# Homo sapiens Calcium-regulated heat-stable protein 1 (CARHSP1) (entries 1 to 249 of 996)

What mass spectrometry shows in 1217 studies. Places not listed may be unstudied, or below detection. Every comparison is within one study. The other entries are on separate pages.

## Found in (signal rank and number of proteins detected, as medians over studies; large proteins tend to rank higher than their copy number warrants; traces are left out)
ventricular zone [#150 of 2600 (1 study)]
hESC-derived organoids [#290 of 7200 (1 study)]
pluripotent stem cell-derived neurons [#240 of 4100 (1 study)]
BeWo b30 cells [#250 of 4000 (1 study)]
ACH-3P cells [#210 of 2600 (1 study)]
stem cell-derived islets [#290 of 4700 (1 study)]
HGEK-16 gingival keratinocytes (Homo sapiens with Aggregatibacter aphrophilus with Aggregatibacter actinomycetemcomitans) [#250 of 3300 (1 study)]
reticulocytes [#150 of 1200 (1 study)]
2-cell embryo [#350 of 6100 (1 study)]
blood [#200 of 2000 (2 studies, 190 to 220)]
cultured adipocytes [#360 of 6000 (1 study)]
HGEK-16 gingival keratinocytes (Homo sapiens with Aggregatibacter aphrophilus) [#270 of 3300 (1 study)]
Merkel cell carcinoma xenograft tumor (Homo sapiens with Mus musculus) [#490 of 11000 (1 study)]
lens [#140 of 880 (2 studies, 100 to 190)]
HGEK-16 gingival keratinocytes [#270 of 3100 (1 study)]
HGEK-16 gingival keratinocytes (Homo sapiens with Aggregatibacter actinomycetemcomitans) [#290 of 3300 (1 study)]
dorsal subventricular zone [#140 of 770 (1 study)]
SK-MEL-2 cells [#410 of 6600 (1 study)]
cortical plate [#260 of 2600 (1 study)]
Ewing sarcoma cells [#460 of 7300 (1 study)]
IMR-90 cells [#470 of 7500 (1 study)]
LX-2 cells [#470 of 7300 (2 studies, 450 to 490)]
blastocyst [#430 of 5800 (1 study)]
iPSC-derived cardiomyocyte differentiation culture [#370 of 4400 (1 study)]
HMy2.C1R cells [#510 of 7700 (1 study)]
A549-ACE2 cells (Homo sapiens with Severe acute respiratory syndrome-related coronavirus) [#440 of 5700 (1 study)]
MDA-MB-415 cells [#380 of 4000 (1 study)]
OVCAR-8 cells [#470 of 6000 (3 studies, 270 to 3200)]
MFM223 and MDA-MB-231 cells [#510 of 6900 (1 study)]
HEK293A cells [#410 of 4400 (1 study)]
Jurkat cells [#480 of 5900 (18 studies, middle half 340 to 730)]
PANC-1 and stellate cell co-culture [#300 of 2200 (1 study)]
tumor interstitial fluid [#300 of 2200 (1 study)]
germinal vesicle oocytes [#510 of 6000 (1 study)]
NT2 cells [#510 of 6100 (2 studies, 270 to 750)]
COR-L24 cells [#610 of 8500 (1 study)]
SEM cells [#600 of 8100 (1 study)]
metastatic pancreatic ductal adenocarcinoma tumor [#560 of 7000 (1 study)]
prostate cancer organoids [#560 of 7100 (1 study)]
bone marrow reticulocytes [#280 of 1700 (1 study)]
medulloblastoma [#610 of 7700 (2 studies, 530 to 690)]
bronchial epithelial cells (Homo sapiens with Severe acute respiratory syndrome-related coronavirus) [#510 of 5400 (1 study)]
limbal epithelial stem cells [#450 of 4100 (1 study)]
LPS141 cells [#570 of 6600 (1 study)]
skin organoid epidermis [#600 of 7100 (1 study)]
H226 cells [#400 of 3100 (1 study)]
double-positive cells [#550 of 5800 (1 study)]
1321N1 cells [#760 of 11000 (1 study)]
head and neck squamous cell carcinoma tumor [#710 of 9200 (1 study)]
induced neurons [#580 of 6200 (5 studies, 380 to 1600)]
oral squamous cell carcinoma [#500 of 4600 (1 study)]
IMR-32 cells [#420 of 3200 (1 study)]
ChiPS4 cells [#480 of 3900 (1 study)]
frontal lobe [#420 of 3000 (1 study)]
RS4;11 cells [#600 of 5800 (1 study)]
medulloblastoma tumor [#710 of 8300 (1 study)]
lateral ganglionic eminence [#220 of 770 (1 study)]
bronchial epithelial cells [#590 of 5500 (1 study)]
brain organoids (Homo sapiens with Oropouche virus) [#580 of 5200 (1 study)]
red blood cells [#180 of 480 (8 studies, middle half 150 to 220)]
cerebellar cortex [#230 of 790 (1 study)]
liver metastasis [#690 of 7000 (1 study)]
neural progenitor cells [#680 of 6500 (4 studies, 490 to 1700)]
OV81.2 cells [#710 of 7200 (1 study)]
lymphoma cell lines [#800 of 9100 (1 study)]
melanoma tumor [#440 of 2700 (1 study)]
iPSC-derived myoblasts [#640 of 5700 (1 study)]
menstrual blood-derived mesenchymal stem cells [#300 of 1300 (1 study)]
cardiac organoids [#620 of 5200 (2 studies, 480 to 760)]
T24 cells [#650 of 5700 (3 studies, 130 to 2600)]
PeTa cells [#530 of 3700 (1 study)]
iPSC-derived neural stem cells (Homo sapiens with Dengue virus) [#340 of 1500 (1 study)]
anterior lens capsule [#650 of 5500 (1 study)]
iPSC-derived dopaminergic neurons [#820 of 8800 (1 study)]
HCC1937 cells [#560 of 4100 (1 study)]
iPSC-derived neural stem cells (Homo sapiens with Zika virus) [#350 of 1500 (1 study)]
BT40 cells [#620 of 4600 (1 study)]
ALL-SIL cells [#520 of 3300 (1 study)]
cholangiocytes [#790 of 7500 (1 study)]
medial ganglionic eminence [#260 of 760 (1 study)]
NCI-H660 cells [#910 of 9500 (1 study)]
kidney organoids [#590 of 3800 (2 studies, 540 to 630)]
neurons [#720 of 5800 (1 study)]
KGN cells [#610 of 4100 (3 studies, 560 to 1200)]
adrenal gland [#770 of 6300 (3 studies, 190 to 1900)]
iPSC-derived neural stem cells [#380 of 1500 (1 study)]
granulosa cells [#620 of 4000 (4 studies, 420 to 1400)]
gingival crevicular fluid (Homo sapiens with microbial community) [#490 of 2500 (1 study)]
HepaRG cells [#470 of 2200 (3 studies, 390 to 1000)]
induced pluripotent stem cells [#840 of 7000 (20 studies, middle half 440 to 1300)]
AC16 cells [#810 of 6500 (2 studies, 790 to 840)]
BLM cells [#890 of 7700 (1 study)]
tear fluid and conjunctival cells [#340 of 1100 (1 study)]
WaGa cells (Homo sapiens with Merkel cell polyomavirus) [#660 of 4200 (1 study)]
hepatic progenitor cells [#600 of 3400 (1 study)]
trophectoderm-like cells [#960 of 8600 (1 study)]
SK-BR-3 cells [#780 of 5600 (3 studies, 340 to 2800)]
iPSC-derived midbrain dopaminergic neurons [#860 of 6800 (2 studies, 290 to 1400)]
lentoid bodies [#980 of 8700 (1 study)]
lung microvascular endothelial cells [#710 of 4600 (1 study)]
hepatocyte-like cells [#600 of 3300 (1 study)]
stratum corneum [#620 of 3500 (1 study)]
EBC-1 cells [#750 of 5000 (2 studies, 730 to 760)]
MCF7-TR cells [#380 of 1300 (1 study)]
cerebellar white matter [#320 of 890 (1 study)]
U-87 MG cells [#950 of 7900 (2 studies, 890 to 1000)]
epidermal keratinocytes [#390 of 1300 (1 study)]
SH-SY5Y cells [#910 of 7100 (15 studies, middle half 580 to 1700)]
A375R cells [#810 of 5600 (1 study)]
iPSC-derived midbrain progenitor cells [#890 of 6700 (1 study)]
adrenal medulla [#540 of 2400 (1 study)]
mural thrombus [#460 of 1700 (1 study)]
BE(2)-C cells [#810 of 5400 (2 studies, 600 to 1000)]
NLF cells [#660 of 3600 (1 study)]
colorectal adenoma [#800 of 5200 (2 studies, 610 to 980)]
pancreatic β-like cell spheroids [#540 of 2400 (1 study)]
bronchial epithelial cells (Homo sapiens with Severe acute respiratory syndrome coronavirus 2) [#810 of 5400 (1 study)]
teratoma [#650 of 3400 (1 study)]
spleen [#630 of 3200 (1 study)]
HepG2 cells [#860 of 6000 (20 studies, middle half 570 to 1500)]
pelvis bone marrow [#830 of 5500 (1 study)]
hepatocytes [#670 of 3500 (7 studies, 360 to 1600)]
striatum [#330 of 840 (1 study)]
cancer-associated fibroblasts [#930 of 6700 (2 studies, 900 to 960)]
patient-derived glioblastoma cells [#730 of 4100 (1 study)]
Hep3B2.1-7 cells [#930 of 6600 (1 study)]
OVCAR-3 cells [#990 of 7300 (3 studies, 450 to 2600)]
colorectal cancer organoids [#910 of 6200 (3 studies, 460 to 3500)]
AsPC-1 cells [#730 of 4000 (3 studies, 510 to 1300)]
chorionic villus [#300 of 680 (1 study)]
dental pulp stem cells [#770 of 4400 (1 study)]
MOLM-13 cells [#900 of 5800 (3 studies, 840 to 1600)]
primary hepatocytes [#820 of 4900 (3 studies, 390 to 1100)]
MD55A3 cells [#1000 of 7700 (1 study)]
SaOS-2 cells [#870 of 5400 (2 studies, 800 to 940)]
mobilized peripheral blood CD34+ cells [#1100 of 8300 (1 study)]
SU-DIPGXIII cells [#610 of 2600 (1 study)]
NT2-D1 cells [#830 of 4800 (1 study)]
tonsil [#850 of 5000 (1 study)]
glioblastoma cells [#990 of 6800 (4 studies, 440 to 1800)]
H441 cells [#1000 of 7600 (3 studies, 960 to 1700)]
articular chondrocytes [#1000 of 7200 (1 study)]
organotypic epidermis [#990 of 6700 (1 study)]
Flp-In 293 cells [#1100 of 7700 (1 study)]
subplate [#350 of 830 (1 study)]
iPSC-derived cardiac cells [#1000 of 6800 (1 study)]
HT-29 cells [#1100 of 7500 (5 studies, 480 to 2300)]
HSB-2 cells [#710 of 3300 (1 study)]
pluripotent stem cells [#920 of 5600 (1 study)]
K562 cells [#950 of 6000 (20 studies, middle half 670 to 1600)]
epidermis of skin equivalent [#740 of 3700 (1 study)]
LN-18 cells [#590 of 2300 (1 study)]
trophoblast stem cells [#900 of 5200 (2 studies, 510 to 1300)]
colon cancer cells [#980 of 6100 (1 study)]
synovial fibroblasts [#800 of 4100 (2 studies, 290 to 1300)]
PNT1A cells [#910 of 5300 (1 study)]
motor cortex [#700 of 3000 (1 study)]
pancreatic stellate cells [#410 of 1000 (1 study)]
ocular surface [#510 of 1600 (1 study)]
HaCaT cells [#1000 of 6200 (4 studies, 520 to 1400)]
SK-MEL-147 cells [#1100 of 8000 (1 study)]
glomeruli [#810 of 4000 (2 studies, 570 to 1100)]
A549-ACE2 cells [#970 of 5700 (3 studies, 460 to 4000)]
prostate cancer cells [#1300 of 9600 (1 study)]
A549-ACE2 cells (Homo sapiens with Severe acute respiratory syndrome coronavirus 2) [#980 of 5700 (3 studies, 390 to 3900)]
SUP-T1 cells [#680 of 2700 (2 studies, 360 to 990)]
OPM-2 cells [#1200 of 8100 (1 study)]
vagina (microbial community with Homo sapiens) [#300 of 520 (1 study)]
cerebral organoids [#990 of 5700 (8 studies, middle half 500 to 1700)]
tear fluid [#690 of 2700 (6 studies, 510 to 1100)]
MM.1S cells [#1000 of 5600 (8 studies, middle half 540 to 1700)]
MDA-MB-436 cells [#540 of 1600 (1 study)]
MAST109 cells [#1200 of 8700 (1 study)]
NCI-H292 cells [#1000 of 6000 (1 study)]
VL-17A cells [#1000 of 6100 (1 study)]
RCC4 cells [#1100 of 6300 (1 study)]
TIG-3 cells [#1100 of 6700 (1 study)]
melanoma [#1200 of 7300 (3 studies, 850 to 3500)]
intestinal epithelial cell monolayers [#1000 of 5500 (1 study)]
Ewing sarcoma xenograft tumors (Homo sapiens with Mus musculus) [#1000 of 5600 (1 study)]
endometrium [#850 of 4000 (1 study)]
carotid artery [#630 of 2200 (1 study)]
LP-1 cells [#1200 of 8100 (1 study)]
A1847 cells [#910 of 4400 (1 study)]
TT cells [#1200 of 8100 (1 study)]
ABC-1 cells [#790 of 3300 (1 study)]
amniotic fluid cells [#720 of 2700 (1 study)]
microglia [#1200 of 7200 (1 study)]
liver [#950 of 4700 (20 studies, middle half 780 to 1400)]
Huh-7 Lunet cells [#720 of 2700 (1 study)]
Hs68 cells [#470 of 1200 (1 study)]
Ramos cells [#1000 of 5500 (4 studies, 760 to 1800)]
LM3 cells [#1000 of 5300 (1 study)]
gingiva [#530 of 1400 (1 study)]
vertebra bone marrow [#1000 of 5400 (1 study)]
coronary artery endothelial cells [#970 of 4700 (3 studies, 930 to 1600)]
hepatocyte spheroids [#800 of 3200 (3 studies, 590 to 1200)]
EOL-1 cells [#1100 of 5900 (1 study)]
NCI-H2030 cells [#1100 of 5600 (2 studies, 830 to 1300)]
KARPAS-45 cells [#820 of 3400 (1 study)]
infrarenal aorta [#690 of 2300 (1 study)]
thymus [#790 of 3100 (1 study)]
SK-MEL-28 cells [#1200 of 7000 (2 studies, 880 to 1500)]
aortic smooth muscle cells [#1000 of 5300 (1 study)]
CD8+ T cell clones [#780 of 2800 (1 study)]
telencephalic organoids [#1100 of 5900 (1 study)]
umbilical vein endothelial cells [#1100 of 5600 (4 studies, 880 to 1400)]
Capan-2 cells [#720 of 2400 (3 studies, 670 to 860)]
esophageal epithelium [#740 of 2500 (1 study)]
HFF-1 cells [#1000 of 4700 (4 studies, 480 to 2000)]
glioblastoma tumor [#830 of 3100 (1 study)]
skeletal muscle myotubes [#880 of 3600 (1 study)]
A431 cells [#1300 of 7900 (3 studies, 840 to 3400)]
liver endothelial cells [#1400 of 8400 (1 study)]
dermal interstitial fluid [#540 of 1300 (1 study)]
jejunal enteroids [#1200 of 6700 (1 study)]
pheochromocytoma cells [#910 of 3600 (1 study)]
HFF-1 cells (Homo sapiens with Monkeypox virus) [#830 of 3000 (1 study)]
subcutaneous adipose tissue [#910 of 3600 (2 studies, 780 to 1100)]
iPSC-derived cardiomyocytes [#1200 of 6000 (7 studies, 87 to 1500)]
KG-1a cells [#1200 of 6000 (1 study)]
skull bone marrow [#1000 of 4300 (1 study)]
PEER cells [#890 of 3400 (1 study)]
Panc-1 cells [#1100 of 5300 (7 studies, 260 to 1900)]
SK-N-BE(2)-C cells [#1100 of 4700 (1 study)]
lung endothelial cells [#1400 of 8500 (1 study)]
HPAF-II cells [#800 of 2700 (3 studies, 500 to 1000)]
KURAMOCHI cells [#1100 of 5100 (1 study)]
HEK293 cells [#1200 of 5700 (48 studies, middle half 810 to 1800)]
KCNR cells [#1500 of 8700 (1 study)]
HK-2 cells [#1100 of 4600 (2 studies, 790 to 1300)]
cortical neurons [#730 of 2200 (1 study)]
U2OS cells [#1200 of 5400 (17 studies, middle half 930 to 1600)]
intestinal organoid monolayers (Homo sapiens with microbial community) [#1200 of 6300 (1 study)]
sperm [#1100 of 4500 (6 studies, 210 to 2600)]
UMRC-2 cells [#770 of 2400 (1 study)]
iPSC-derived neuronal cells [#1400 of 7600 (1 study)]
neural stem cell spheroids [#820 of 2600 (1 study)]
Huh7 xenograft tumor (Homo sapiens with Mus musculus) [#1100 of 4400 (1 study)]
CCRF-CEM cells [#960 of 3600 (1 study)]
keratinocytes [#1000 of 4200 (5 studies, 290 to 1600)]
pancreatic cancer cell lines [#950 of 3500 (1 study)]
kidney endothelial cells [#1500 of 8500 (1 study)]
UT-7 cells [#1200 of 5900 (1 study)]
H460 cells [#1300 of 6500 (1 study)]
differentiated SH-SY5Y cells [#590 of 1300 (1 study)]
thrombus [#780 of 2300 (1 study)]
T-REx-293 cells [#1400 of 7100 (2 studies, 1300 to 1400)]
spinal cord [#470 of 820 (1 study)]